Title: TPI1 (Triosephosphate isomerase) in Ovis aries [A0A6M6R7Y5]

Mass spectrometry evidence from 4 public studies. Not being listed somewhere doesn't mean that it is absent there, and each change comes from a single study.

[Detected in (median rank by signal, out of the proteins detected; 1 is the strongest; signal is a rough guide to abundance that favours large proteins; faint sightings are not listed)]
- liver: no. 64 of 4800 (1 study)
- lymphatic muscle cells: no. 76 of 770 (1 study)
- sperm: no. 270 of 580 (1 study)

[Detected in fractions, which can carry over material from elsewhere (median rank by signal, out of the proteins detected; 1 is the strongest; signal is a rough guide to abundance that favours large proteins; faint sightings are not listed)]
- amniotic epithelial cells, microvesicle-depleted culture medium: no. 64 of 2100 (1 study)
- amniotic epithelial cells, culture medium: no. 290 of 2400 (1 study)